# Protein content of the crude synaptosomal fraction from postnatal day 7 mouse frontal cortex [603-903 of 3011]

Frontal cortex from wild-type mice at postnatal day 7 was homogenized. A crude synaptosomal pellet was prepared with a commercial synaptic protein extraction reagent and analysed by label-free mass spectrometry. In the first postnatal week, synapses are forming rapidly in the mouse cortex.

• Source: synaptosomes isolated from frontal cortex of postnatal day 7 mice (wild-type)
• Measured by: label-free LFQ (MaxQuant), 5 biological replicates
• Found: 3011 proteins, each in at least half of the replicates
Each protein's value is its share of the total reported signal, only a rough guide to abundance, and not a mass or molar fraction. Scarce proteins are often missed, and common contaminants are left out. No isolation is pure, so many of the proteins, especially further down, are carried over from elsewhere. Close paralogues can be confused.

symbol	accession	amount (%)
Synj1	Q8CHC4	0.031
Ndufb3	Q9CQZ6	0.031
Ewsr1	Q61545	0.031
Psmb2	Q9R1P3	0.03
Fkbp8	O35465	0.03
Prkcg	P63318	0.03
Atxn10	P28658	0.03
Ndufa13	Q9ERS2	0.03
Cttn	Q60598	0.03
Pmm1	O35621	0.03
Zc2hc1a	Q8BJH1	0.03
Ndrg4	Q8BTG7	0.03
Chmp4b	Q9D8B3	0.03
Sh3bgrl3	Q91VW3	0.03
Set	Q9EQU5	0.03
Dlst	Q9D2G2	0.03
Hnrnpa0	Q9CX86	0.03
Rab3c	P62823	0.03
Acox1	Q9R0H0	0.03
Glod4	Q9CPV4	0.03
Slc12a5	Q91V14	0.03
Cops7b	Q8BV13	0.03
Pld3	O35405	0.029
Actr1b	Q8R5C5	0.029
Ndufa2	Q9CQ75	0.029
Hsd17b12	O70503	0.029
Agap3	Q8VHH5	0.029
Ppp1ca	P62137	0.029
Dnaja1	P63037	0.029
Pfkm	P47857	0.029
Pgd	Q9DCD0	0.029
Gnas	P63094	0.029
Agfg1	Q8K2K6	0.029
Vps29	Q9QZ88	0.029
Slc25a1	Q8JZU2	0.029
Psmb7	P70195	0.029
Apoe	P08226	0.029
Hspa12a	Q8K0U4	0.028
Pacs1	Q8K212	0.028
Hsdl1	Q8BTX9	0.028
Opa1	P58281	0.028
Usp14	Q9JMA1	0.028
Oat	P29758	0.028
Smpd3	Q9JJY3	0.028
Ncam1	A0A0A6YY91	0.028
Wdr47	Q8CGF6	0.028
Ndufv2	Q9D6J6	0.028
Ubfd1	Q78JW9	0.028
Pgm2l1	Q8CAA7	0.028
Stmn2	P55821	0.028
Slc6a11	P31650	0.028
Sars1	P26638	0.028
Hprt1	P00493	0.028
Timm50	Q9D880	0.028
Ppm1e	Q80TL0	0.027
Hyou1	Q9JKR6	0.027
Apoo	Q9DCZ4	0.027
Ahsa1	Q8BK64	0.027
Cox5a	P12787	0.027
Nrxn1	Q9CS84	0.027
Eif1/Eif1b	P48024	0.027
Pgrmc1	O55022	0.027
Psmc1	P62192	0.027
Nrxn2	E9Q7X7	0.027
Pip4k2b	Q80XI4	0.027
Klc1	O88447	0.027
Gda	Q9R111	0.027
Vti1b	O88384	0.027
Nars1	Q8BP47	0.027
Rab35	Q6PHN9	0.026
Arl6ip5	Q8R5J9	0.026
Ndrg1	Q62433	0.026
Anp32a	O35381	0.026
Lap3	Q9CPY7	0.026
Lancl2	Q9JJK2	0.026
Eif4e	P63073	0.026
Hnrnpm	Q9D0E1	0.026
Ppp2r2a	Q6P1F6	0.026
Prep	Q9QUR6	0.026
Ccdc6	D3YZP9	0.026
Naxe	Q8K4Z3	0.026
Slc8a1	P70414	0.026
Usp47	Q8BY87	0.026
Btf3	Q64152	0.026
Dctn1	O08788	0.026
Rab5b	P61021	0.026
Serpinh1	P19324	0.026
Pacsin1	Q61644	0.026
Paics	Q9DCL9	0.026
Dbnl	Q62418	0.026
Gsk3a	Q2NL51	0.025
Pitpna	P53810	0.025
Rpl35a	O55142	0.025
Tpp2	Q64514	0.025
Upf1	Q9EPU0	0.025
Cyria	Q8BHZ0	0.025
Pin1	Q9QUR7	0.025
Psmc4	P54775	0.025
Phyhipl	Q8BGT8	0.025
Ppp1r9b	Q6R891	0.025
Cst3	P21460	0.025
Rab6a	P35279	0.025
Cdc42bpb	Q7TT50	0.025
Atp2b2	Q9R0K7	0.025
Kif21b	Q9QXL1	0.025
Ddt	O35215	0.025
Mtch1	Q791T5	0.025
Nudc	O35685	0.025
Tmed7	D3YZZ5	0.025
Ndufs8	Q8K3J1	0.025
Gabarapl2	P60521	0.025
Ehd1	Q9WVK4	0.025
Gars1	Q9CZD3	0.025
Cep170	Q6A065	0.025
Chchd2	Q9D1L0	0.025
Napg	Q9CWZ7	0.025
Cacybp	Q9CXW3	0.025
Scamp5	Q9JKD3	0.025
Ddx6	P54823	0.024
Pdxk	Q8K183	0.024
Clip2	Q9Z0H8	0.024
Gdap1l1	Q8VE33	0.024
Cplx2	P84086	0.024
Pgls	Q9CQ60	0.024
Ppp1r14c	Q8R4S0	0.024
Slc25a13	Q9QXX4	0.024
Scp2	P32020	0.024
Strap	Q9Z1Z2	0.024
Acaca	Q5SWU9	0.024
Prkce	P16054	0.024
Ptpn23	Q6PB44	0.024
Eprs1	Q8CGC7	0.024
Wdr37	Q8CBE3	0.024
Dync1i1	O88485	0.024
Dynlt1	P51807	0.024
Gpc1	Q9QZF2	0.024
Plppr3	Q7TPB0	0.024
Vasp	P70460	0.024
Ndufs6	P52503	0.023
Manf	Q9CXI5	0.023
Git1	Q68FF6	0.023
Ddx1	Q91VR5	0.023
Psmd1	Q3TXS7	0.023
Camk2d	Q6PHZ2	0.023
Cyfip2	Q5SQX6	0.023
Get3	O54984	0.023
Nrcam	Q810U4	0.023
Nt5dc3	Q3UHB1	0.023
Letm1	Q9Z2I0	0.023
Esd	Q9R0P3	0.023
Idh2	P54071	0.023
Acaa2	Q8BWT1	0.023
Sub1	P11031	0.023
Eif4g1	Q6NZJ6	0.023
Mff	Q6PCP5	0.023
U2af2	P26369	0.023
Etfa	Q99LC5	0.023
Ube2o	Q6ZPJ3	0.023
Psat1	Q99K85	0.023
Pck2	Q8BH04	0.023
Macf1	Q9QXZ0	0.023
Erc1	Q99MI1	0.023
Snap47	Q8R570	0.023
Osbpl1a	Q91XL9	0.023
Chchd6	Q91VN4	0.023
Fyn	P39688	0.023
Napa	Q9DB05	0.023
Lrpprc	Q6PB66	0.023
Srm	Q64674	0.023
Capzb	P47757	0.023
Abi2	P62484	0.023
Nipsnap2	O55126	0.023
Maoa	Q64133	0.023
Ahcy	P50247	0.023
Psd	Q5DTT2	0.023
Dnajc6	Q80TZ3	0.023
Psmd11	Q8BG32	0.023
Akap12	Q9WTQ5	0.023
Gnb4	P29387	0.023
Shtn1	Q8K2Q9	0.022
Cyb5a	P56395	0.022
Actn4	P57780	0.022
Nmt1	O70310	0.022
Dync1i2	O88487	0.022
Elob	P62869	0.022
Necap1	Q9CR95	0.022
Camk4	P08414	0.022
Mpst	Q99J99	0.022
Ppid	Q9CR16	0.022
Cadm4	Q8R464	0.022
Acaa1a/Acaa1b	Q921H8	0.022
Rph3a	P47708	0.022
Dync1li2	Q6PDL0	0.022
Psmc6	P62334	0.022
Arl3	Q9WUL7	0.022
Gdap1	O88741	0.022
Sirpa	P97797	0.022
Psmd6	Q99JI4	0.022
Ndufa12	Q7TMF3	0.022
Ap3d1	O54774	0.022
Ganab	Q8BHN3	0.022
Rap1b	Q99JI6	0.022
Clasp2	Q8BRT1	0.022
Nav1	Q8CH77	0.022
Ndufb9	Q9CQJ8	0.022
Impa1	O55023	0.022
Nlgn3	Q8BYM5	0.022
Vars1	Q9Z1Q9	0.022
Aldh1b1	Q9CZS1	0.022
Marchf5	Q3KNM2	0.022
Csnk2b	P67871	0.022
Neo1	P97798	0.021
Mark1	Q8VHJ5	0.021
Prnp	P04925	0.021
Rheb	Q921J2	0.021
Ctbp1	O88712	0.021
Tmx1	Q8VBT0	0.021
Lamtor3	O88653	0.021
Gmfb	Q9CQI3	0.021
Pde2a	Q922S4	0.021
Psmb4	P99026	0.021
Pdia4	P08003	0.021
Cds2	Q99L43	0.021
Vdac2	Q60930	0.021
Tmem35a	Q9D328	0.021
Eif2s2	Q99L45	0.021
Hnrnpl	Q8R081	0.021
Sccpdh	Q8R127	0.021
Grm3	Q9QYS2	0.021
Gatd1	Q8BFQ8	0.021
Ssr4	Q62186	0.021
Itgb6	Q9Z0T9	0.021
Tomm40	Q9QYA2	0.021
Purg	Q8R4E6	0.021
Tfrc	Q62351	0.021
Pepd	Q11136	0.021
Ttn	A2ASS6	0.02
Prrt2	E9PUL5	0.02
Nbea	Q9EPN1	0.02
Gdpd1	Q9CRY7	0.02
Gstm1	P10649	0.02
Strn4	P58404	0.02
Erp44	Q9D1Q6	0.02
Ide	Q9JHR7	0.02
Pakap	O54931	0.02
Nefm	P08553	0.02
Snx3	O70492	0.02
Ncan	P55066	0.02
Elavl4	Q61701	0.02
Wdr77	Q99J09	0.02
Dnaja2	Q9QYJ0	0.02
Plxna1	P70206	0.02
G3bp1	P97855	0.02
Hnrnpa3	Q8BG05	0.02
Mark2	Q05512	0.02
Adgrl1	Q80TR1	0.02
Txndc5	Q91W90	0.02
Atp1b3	P97370	0.02
Sdhc	Q9CZB0	0.02
Sh3bgrl	Q9JJU8	0.02
Btf3l4	Q9CQH7	0.02
Aimp1	P31230	0.02
Ina	P46660	0.02
Nherf1	P70441	0.02
Clptm1	Q8VBZ3	0.02
Mpc2	Q9D023	0.02
Cltb	Q6IRU5	0.02
Sec23a	Q01405	0.02
Aco1	P28271	0.02
Septin9	Q80UG5	0.02
Psmc2	P46471	0.02
Arpc5l	Q9D898	0.02
Wars1	P32921	0.02
Prkra	Q9WTX2	0.02
Eif5	P59325	0.02
Ddx39b	Q9Z1N5	0.02
Rtcb	Q99LF4	0.02
Hdhd2	Q3UGR5	0.02
Abcd3	P55096	0.02
Rpl32	P62911	0.02
Jpt1	P97825	0.02
Grb2	Q60631	0.02
Tfg	Q9Z1A1	0.02
Agap2	Q3UHD9	0.02
Lss	Q8BLN5	0.019
Flot1	O08917	0.019
Txnrd1	Q9JMH6	0.019
App	P12023	0.019
Hadhb	Q99JY0	0.019
Puf60	Q3UEB3	0.019
Rad23b	P54728	0.019
Ube2n	P61089	0.019
Rer1	Q9CQU3	0.019
Add3	Q9QYB5	0.019
Dctn4	Q8CBY8	0.019
Mapk3	Q63844	0.019
Xpnpep1	Q6P1B1	0.019
Pdap1	Q3UHX2	0.019
Lin7c	O88952	0.019
Psmc3	O88685	0.019
Aifm1	Q9Z0X1	0.019